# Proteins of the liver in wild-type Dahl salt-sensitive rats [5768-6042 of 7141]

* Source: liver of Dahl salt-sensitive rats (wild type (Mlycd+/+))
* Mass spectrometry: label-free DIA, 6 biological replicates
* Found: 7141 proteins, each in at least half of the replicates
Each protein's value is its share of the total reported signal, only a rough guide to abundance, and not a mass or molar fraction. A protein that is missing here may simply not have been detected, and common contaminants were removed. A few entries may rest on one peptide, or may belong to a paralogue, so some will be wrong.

rank	gene	name	share (ppm)	seen in
5768	Zkscan4	Zinc finger protein 307	2.5	6/6
5769	Sf3b5	Splicing factor 3B subunit 5	2.5	6/6
5770	Slc9a7	Sodium/hydrogen exchanger	2.5	5/6
5771	Pltp	Phospholipid transfer protein	2.5	6/6
5772	A0A8I5ZRV3		2.5	6/6
5773	Cyp4f5	Cytochrome P450 4F5	2.5	6/6
5774	Gca	Grancalcin	2.5	6/6
5775	Mb	Myoglobin	2.5	6/6
5776	Icmt	Protein-S-isoprenylcysteine O-methyltransferase	2.5	5/6
5777	Tcaim	T-cell activation inhibitor, mitochondrial	2.5	6/6
5778	Usp2	Ubiquitin carboxyl-terminal hydrolase 2	2.5	6/6
5779	Pi4kb	Phosphatidylinositol 4-kinase beta	2.5	6/6
5780	Gtf3c2	General transcription factor 3C polypeptide 2	2.5	6/6
5781	Ahr	Aryl hydrocarbon receptor	2.5	6/6
5782	Zswim8	Zinc finger, SWIM-type containing 8	2.5	6/6
5783	Arhgap29	Rho GTPase-activating protein 29	2.5	6/6
5784	Map4k3	Mitogen-activated protein kinase kinase kinase kinase 3	2.5	6/6
5785	Ccnt2	Cyclin T2	2.5	6/6
5786	Hmbox1	Homeobox containing 1	2.5	6/6
5787	A0A8I6GKG1		2.5	6/6
5788	Rgs10	Regulator of G-protein signaling 10	2.5	6/6
5789	Snx25	Sorting nexin 25	2.5	6/6
5790	Cd38	ADP-ribosyl cyclase/cyclic ADP-ribose hydrolase 1	2.5	4/6
5791	Rrp1	Ribosomal RNA processing 1	2.5	5/6
5792	Guf1	GTP binding elongation factor GUF1	2.5	6/6
5793	Phf14	PHD finger protein 14	2.5	6/6
5794	Bcl2l11	Bcl-2-like protein 11	2.5	5/6
5795	Terf2	Telomeric repeat-binding factor	2.5	6/6
5796	D3ZKC8		2.5	6/6
5797	Utp14a	UTP14A small subunit processome component	2.5	6/6
5798	Shb	SH2 domain containing adaptor protein B	2.5	6/6
5799	Homer3	Homer protein homolog 3	2.5	6/6
5800	Abhd15	Protein ABHD15	2.5	6/6
5801	Ablim3	Actin binding LIM protein family, member 3	2.5	6/6
5802	Cetn2	Centrin 2	2.5	6/6
5803	Smtn	Smoothelin	2.5	6/6
5804	Lyst	Lysosomal-trafficking regulator	2.5	6/6
5805	Nrm	Nurim	2.5	6/6
5806	Kiaa0319l	KIAA0319 like	2.5	6/6
5807	Ube2f	NEDD8-conjugating enzyme UBE2F	2.5	4/6
5808	Dennd1b	DENN domain containing 1B	2.5	6/6
5809	Nfkb1	Nuclear factor NF-kappa-B p105 subunit	2.5	6/6
5810	D4A3X1		2.5	6/6
5811	Calr4	Calreticulin	2.4	6/6
5812	Trip6	Thyroid hormone receptor interactor 6	2.4	6/6
5813	Trim2	Tripartite motif-containing protein 2	2.4	6/6
5814	Prkg1	cGMP-dependent protein kinase	2.4	6/6
5815	Znf22	Zinc finger protein 22	2.4	6/6
5816	Trim32	E3 ubiquitin-protein ligase TRIM32	2.4	6/6
5817	Kdf1	Keratinocyte differentiation factor 1	2.4	6/6
5818	Ctbp2	C-terminal-binding protein 2	2.4	6/6
5819	Nol6	Nucleolar protein 6	2.4	6/6
5820	B5DF58		2.4	6/6
5821	Ptbp2	Polypyrimidine tract-binding protein 2	2.4	6/6
5822	Cyp7b1	25-hydroxycholesterol 7-alpha-hydroxylase	2.4	6/6
5823	Nop9	NOP9 nucleolar protein	2.4	6/6
5824	D3ZAR9		2.4	6/6
5825	Dvl3	Dishevelled segment polarity protein 3	2.4	6/6
5826	Amdhd2	N-acetylglucosamine-6-phosphate deacetylase	2.4	6/6
5827	Med30	Mediator of RNA polymerase II transcription subunit 30	2.4	6/6
5828	Wasf1	Actin-binding protein WASF1	2.4	6/6
5829	AABR07065782.1	Ig-like domain-containing protein	2.4	6/6
5830	A0A8I6AIU4		2.4	6/6
5831	Srebf1	Sterol regulatory element-binding protein 1	2.4	6/6
5832	Mrm3	Mitochondrial rRNA methyltransferase 3	2.4	6/6
5833	Kif16b	Kinesin family member 16B	2.4	6/6
5834	Q4KLG1		2.4	6/6
5835	Col3a1	Collagen alpha-1(III) chain	2.4	6/6
5836	Gtf3c1	General transcription factor 3C polypeptide 1	2.4	6/6
5837	Trim33	Tripartite motif-containing 33	2.4	6/6
5838	Bet1	BET1 homolog	2.4	4/6
5839	Dapk1	Death-associated protein kinase 1	2.4	6/6
5840	Adnp	Activity-dependent neuroprotector homeobox protein	2.4	6/6
5841	Sharpin	Sharpin	2.4	6/6
5842	Rrp7a	Ribosomal RNA-processing protein 7 homolog A	2.4	6/6
5843	Jakmip2	Janus kinase and microtubule interacting protein 2	2.4	4/6
5844	Epha2	Ephrin type-A receptor 2	2.4	6/6
5845	Rbsn	Rabenosyn, RAB effector	2.4	6/6
5846	Mcm6	DNA replication licensing factor MCM6	2.4	6/6
5847	Mon1b	Vacuolar fusion protein MON1 homolog	2.4	6/6
5848	Smim7	Small integral membrane protein 7	2.4	6/6
5849	Tnfaip2	Tumor necrosis factor alpha-induced protein 2	2.4	6/6
5850	Oxld1	Oxidoreductase-like domain containing 1	2.4	6/6
5851	Zfp800	Zinc finger protein 800	2.4	6/6
5852	Lin52	Protein lin-52 homolog	2.4	4/6
5853	Slc22a4	Solute carrier family 22 member 4	2.4	6/6
5854	Adtrp	Androgen-dependent TFPI-regulating protein	2.4	5/6
5855	Pik3c2g	Phosphatidylinositol 3-kinase C2 domain-containing subunit gamma	2.4	6/6
5856	Q5PPI6		2.4	6/6
5857	Pnpla6	Patatin-like phospholipase domain containing 6	2.4	6/6
5858	Tp53bp2	Tumor protein p53 binding protein, 2	2.4	6/6
5859	Xk	Endoplasmic reticulum membrane adapter protein XK	2.4	6/6
5860	Mrpl51	Large ribosomal subunit protein mL51	2.4	6/6
5861	Sfxn3	Sideroflexin-3	2.4	6/6
5862	Tars3	threonine--tRNA ligase	2.4	6/6
5863	Anapc2	Anaphase-promoting complex subunit 2	2.4	6/6
5864	Rfc5	Replication factor C subunit 5	2.4	6/6
5865	Wdr35	WD repeat-containing protein 35	2.4	6/6
5866	Dusp12	Dual specificity protein phosphatase 12	2.4	6/6
5867	A0A8I5ZR58		2.4	6/6
5868	Micu2	Calcium uptake protein 2, mitochondrial	2.3	6/6
5869	Ash2l	ASH2 like histone lysine methyltransferase complex subunit	2.3	6/6
5870	Rnf13	E3 ubiquitin-protein ligase RNF13	2.3	5/6
5871	Nudt7	Nudix hydrolase 7	2.3	6/6
5872	Baz1a	Bromodomain adjacent to zinc finger domain protein 1A	2.3	6/6
5873	Tbc1d10b	TBC1 domain family, member 10b	2.3	6/6
5874	Golt1b	Golgi transport 1B	2.3	6/6
5875	C13h2orf76	Similar to chromosome 2 open reading frame 76	2.3	6/6
5876	Chic2	Cysteine-rich hydrophobic domain 2	2.3	5/6
5877	Arhgef18	Rho/Rac guanine nucleotide exchange factor 18	2.3	6/6
5878	Syne1	Spectrin repeat containing nuclear envelope protein 1	2.3	6/6
5879	Fpgt	Fucose-1-phosphate guanylyltransferase	2.3	6/6
5880	Ddb2	DNA damage-binding protein 2	2.3	6/6
5881	Scin	Scinderin	2.3	6/6
5882	Blzf1	Golgin-45	2.3	6/6
5883	Tnfaip8l1	Tumor necrosis factor alpha-induced protein 8-like protein 1	2.3	6/6
5884	Ppic	Peptidyl-prolyl cis-trans isomerase	2.3	6/6
5885	Ppp1r12b	Protein phosphatase 1 regulatory subunit	2.3	5/6
5886	Casd1	N-acetylneuraminate (7)9-O-acetyltransferase	2.3	6/6
5887	Usf2	Upstream stimulatory factor 2	2.3	6/6
5888	Vps37c	VPS37C subunit of ESCRT-I	2.3	6/6
5889	Gpatch8	G patch domain containing 8	2.3	6/6
5890	Prex1	Phosphatidylinositol 3,4,5-trisphosphate-dependent Rac exchanger 1 protein	2.3	6/6
5891	Nprl2	NPR2-like, GATOR1 complex subunit	2.3	6/6
5892	Ptpn21	Tyrosine-protein phosphatase non-receptor type 21	2.3	6/6
5893	Q5I0J2		2.3	6/6
5894	Rad9a	Cell cycle checkpoint control protein	2.3	6/6
5895	A0A8I5ZU99		2.3	6/6
5896	Depdc5	GATOR1 complex protein DEPDC5	2.3	6/6
5897	Stat5a	Signal transducer and activator of transcription 5A	2.3	6/6
5898	ENSRNOG00000070329	Perilipin	2.3	6/6
5899	Art3	NAD(P)(+)--arginine ADP-ribosyltransferase	2.3	5/6
5900	Atp6ap2	Renin receptor	2.3	6/6
5901	Pikfyve	1-phosphatidylinositol 3-phosphate 5-kinase	2.3	6/6
5902	Trappc10	Trafficking protein particle complex subunit 10	2.3	6/6
5903	Cbl	E3 ubiquitin-protein ligase CBL	2.3	6/6
5904	Mtg1	Mitochondrial GTPase 1	2.3	6/6
5905	Smg7	Nonsense-mediated mRNA decay factor	2.3	6/6
5906	Kank3	KN motif and ankyrin repeat domains 3	2.3	6/6
5907	Q6AYN8		2.3	6/6
5908	Hira	Protein HIRA	2.3	6/6
5909	Prpf38a	Pre-mRNA-splicing factor 38B	2.3	6/6
5910	Hsd3b7	3 beta-hydroxysteroid dehydrogenase type 7	2.3	6/6
5911	Hpse	Heparanase	2.3	6/6
5912	Wdtc1	WD and tetratricopeptide repeats protein 1	2.3	6/6
5913	Mx2	Interferon-induced GTP-binding protein Mx2	2.3	4/6
5914	Spint2	Kunitz-type protease inhibitor 2	2.3	6/6
5915	Bloc1s6	Biogenesis of lysosome-related organelles complex 1 subunit 6	2.3	6/6
5916	Derl3	Derlin	2.3	6/6
5917	Pou2f1	POU domain, class 2, transcription factor 1	2.3	6/6
5918	Tmem181	Transmembrane protein 181	2.3	5/6
5919	Rnf167	E3 ubiquitin-protein ligase RNF167	2.3	6/6
5920	Ggps1	Geranylgeranyl pyrophosphate synthase	2.2	6/6
5921	Sod3	Extracellular superoxide dismutase [Cu-Zn]	2.2	5/6
5922	Cebpz	CCAAT/enhancer-binding protein zeta	2.2	6/6
5923	Btaf1	B-TFIID TATA-box binding protein associated factor 1	2.2	6/6
5924	Unk	Unk zinc finger	2.2	6/6
5925	Setd6	N-lysine methyltransferase SETD6	2.2	6/6
5926	Syne2	Nesprin-2	2.2	6/6
5927	Rexo4	RNA exonuclease 4	2.2	6/6
5928	Cwc22	Pre-mRNA-splicing factor CWC22 homolog	2.2	6/6
5929	C1qtnf5	Complement C1q tumor necrosis factor-related protein 5	2.2	4/6
5930	Aatf	Protein AATF	2.2	6/6
5931	Nop53	Ribosome biogenesis protein NOP53	2.2	6/6
5932	Gmip	Gem-interacting protein	2.2	6/6
5933	Lnx2	Ligand of Numb protein X 2	2.2	6/6
5934	Oasl	2'-5'-oligoadenylate synthase-like protein 1	2.2	6/6
5935	Slc27a4	Arachidonate--CoA ligase	2.2	6/6
5936	B1WC03		2.2	6/6
5937	Dalrd3	DALR anticodon-binding domain-containing protein 3	2.2	6/6
5938	Ttc17	Tetratricopeptide repeat protein 17	2.2	6/6
5939	A2m	Alpha-2-macroglobulin	2.2	6/6
5940	Lipe	Hormone-sensitive lipase	2.2	6/6
5941	B2RYP8		2.2	6/6
5942	Hook2	Hook microtubule-tethering protein 2	2.2	6/6
5943	Utp3	Something about silencing protein 10	2.2	6/6
5944	Ncdn	Neurochondrin	2.2	6/6
5945	Ulk1	Serine/threonine-protein kinase	2.2	6/6
5946	Slx4ip	LINE-1 retrotransposable element ORF1 protein	2.2	6/6
5947	Faim	Fas apoptotic inhibitory molecule 1	2.2	6/6
5948	Pi4k2b	Phosphatidylinositol 4-kinase type 2-beta	2.2	6/6
5949	Srbd1	S1 RNA-binding domain-containing protein 1	2.2	6/6
5950	R3hdm2	R3H domain containing 2	2.2	6/6
5951	Shoc2	Leucine-rich repeat protein SHOC-2	2.2	6/6
5952	Miga2	Mitoguardin 2	2.2	6/6
5953	Ppp1r3d	Protein phosphatase 1 regulatory subunit	2.2	6/6
5954	Negr1	Neuronal growth regulator 1	2.2	6/6
5955	Fgd2	FYVE, RhoGEF and PH domain containing 2	2.2	6/6
5956	Wdfy4	WDFY family member 4	2.2	6/6
5957	Gigyf1	GRB10 interacting GYF protein 1	2.2	6/6
5958	2510039O18Rikl	RIKEN cDNA 2510039O18 gene like	2.2	6/6
5959	Sdhaf3	Succinate dehydrogenase assembly factor 3, mitochondrial	2.2	6/6
5960	Hat1	Histone acetyltransferase type B catalytic subunit	2.2	6/6
5961	Celf2	CUGBP Elav-like family member 2	2.2	6/6
5962	Mfsd9	Major facilitator superfamily domain containing 9	2.2	4/6
5963	Rbm27	RNA binding motif protein 27	2.2	6/6
5964	Rnf135	E3 ubiquitin-protein ligase RNF135	2.2	6/6
5965	Irf9	Interferon regulatory factor 9	2.2	6/6
5966	Cnn1	Calponin-1	2.2	4/6
5967	Ltbp4	Latent-transforming growth factor beta-binding protein 4	2.2	5/6
5968	A0A8I6AQL1		2.2	6/6
5969	D4A108		2.2	6/6
5970	Tango6	Transport and golgi organization 6 homolog	2.2	6/6
5971	Shank2	SH3 and multiple ankyrin repeat domains protein 2	2.2	6/6
5972	Ddx56	Probable ATP-dependent RNA helicase DDX56	2.2	6/6
5973	Maged2	Melanoma-associated antigen D1	2.2	6/6
5974	Exosc3	Ribosomal RNA-processing protein 40	2.2	6/6
5975	Mapkap1	Target of rapamycin complex 2 subunit MAPKAP1	2.2	6/6
5976	Vipas39	Spermatogenesis-defective protein 39 homolog	2.2	6/6
5977	Fbxo21	F-box protein 21	2.2	6/6
5978	Sugp1	SURP and G-patch domain-containing protein 1	2.1	6/6
5979	Gtf2e2	Transcription initiation factor IIE subunit beta	2.1	6/6
5980	Snx24	Sorting nexin-24	2.1	6/6
5981	Agtrap	Type-1 angiotensin II receptor-associated protein	2.1	6/6
5982	Uxt	Protein UXT	2.1	5/6
5983	Cyp3a9	Cytochrome P450 3A9	2.1	6/6
5984	A0A8I6AHV2		2.1	5/6
5985	Adprm	Manganese-dependent ADP-ribose/CDP-alcohol diphosphatase	2.1	6/6
5986	Slc2a1	Solute carrier family 2, facilitated glucose transporter member 1	2.1	6/6
5987	Cpeb4	Cytoplasmic polyadenylation element binding protein 4	2.1	6/6
5988	Tmem26	Transmembrane protein 26	2.1	6/6
5989	Myl10	Myosin light chain 10	2.1	6/6
5990	ENSRNOG00000066862	C3H1-type domain-containing protein	2.1	6/6
5991	Vrk3	VRK serine/threonine kinase 3	2.1	6/6
5992	Wrnip1	ATPase WRNIP1	2.1	6/6
5993	Nkapd1	NKAP domain containing 1	2.1	6/6
5994	Alkbh3	Alpha-ketoglutarate-dependent dioxygenase alkB homolog 3	2.1	6/6
5995	Iftap	Intraflagellar transport associated protein	2.1	6/6
5996	Mtm1	Myotubularin	2.1	6/6
5997	Map1s	Microtubule-associated protein 1S	2.1	6/6
5998	Reps1	RALBP1 associated Eps domain containing 1	2.1	6/6
5999	Arhgef17	Rho guanine nucleotide exchange factor 17	2.1	6/6
6000	Fhl3	Four and a half LIM domains protein 3	2.1	5/6
6001	Ccdc186	Coiled-coil domain containing 186	2.1	6/6
6002	Pde4d	3',5'-cyclic-AMP phosphodiesterase 4D	2.1	6/6
6003	Hdac8	Histone deacetylase 8	2.1	5/6
6004	Lrrc28	Leucine rich repeat containing 28	2.1	6/6
6005	Nr1h4	Bile acid receptor	2.1	5/6
6006	Phc3	Polyhomeotic homolog 3	2.1	6/6
6007	Vamp5	Vesicle-associated membrane protein 5	2.1	5/6
6008	Dock4	Dedicator of cytokinesis protein 4	2.1	6/6
6009	Sort1	Sortilin	2.1	6/6
6010	Ddx31	ATP-dependent RNA helicase	2.1	6/6
6011	Proser2	Proline and serine rich 2	2.1	5/6
6012	Agrn	Agrin	2.1	6/6
6013	Ints14	Integrator complex subunit 14	2.1	6/6
6014	A0A0G2JTW1		2.1	6/6
6015	Pom121	Nuclear envelope pore membrane protein POM 121	2.1	6/6
6016	Zfand2b	AN1-type zinc finger protein 2B	2.1	6/6
6017	Daglb	Diacylglycerol lipase-beta	2.1	5/6
6018	Itfg2	Integrin alpha FG-GAP repeat containing 2	2.1	6/6
6019	Xylt2	Xylosyltransferase 2	2.1	4/6
6020	Dnajc28	DnaJ heat shock protein family (Hsp40) member C28	2.1	6/6
6021	G3V7R5		2.1	6/6
6022	Smyd5	Protein-lysine N-trimethyltransferase SMYD5	2.1	6/6
6023	Enpp4	bis(5'-adenosyl)-triphosphatase	2.1	6/6
6024	Htra1	Serine protease HTRA1	2.1	6/6
6025	Pik3ca	Phosphatidylinositol 4,5-bisphosphate 3-kinase catalytic subunit alpha isoform	2.1	6/6
6026	Usp3	Ubiquitin carboxyl-terminal hydrolase	2.1	6/6
6027	Smarcd1	SWI/SNF related, matrix associated, actin dependent regulator of chromatin, subfamily d, member 1	2.1	6/6
6028	Btd	Biotinidase	2.1	6/6
6029	Dhx8	ATP-dependent RNA helicase DHX8	2.1	6/6
6030	Mospd1	Motile sperm domain-containing protein 1	2.1	6/6
6031	Pkig	cAMP-dependent protein kinase inhibitor gamma	2.1	5/6
6032	Fnbp4	Formin binding protein 4	2.1	6/6
6033	Pdp1	[Pyruvate dehydrogenase [acetyl-transferring]]-phosphatase 1, mitochondrial	2.1	6/6
6034	A0A8I5ZZN5		2.1	6/6
6035	Zfp385a	Zinc finger protein 385A	2.1	6/6
6036	Etnk1	ethanolamine kinase	2	6/6
6037	Git2	ARF GTPase-activating protein GIT2	2	6/6
6038	A0A0G2K764		2	6/6
6039	Tmem243	Transmembrane protein 243	2	5/6
6040	Cdc42ep2	Cdc42 effector protein 2	2	6/6
6041	Ints2	BRCA1 interacting helicase 1	2	6/6
6042	Gnpda2	Glucosamine-6-phosphate deaminase 2	2	6/6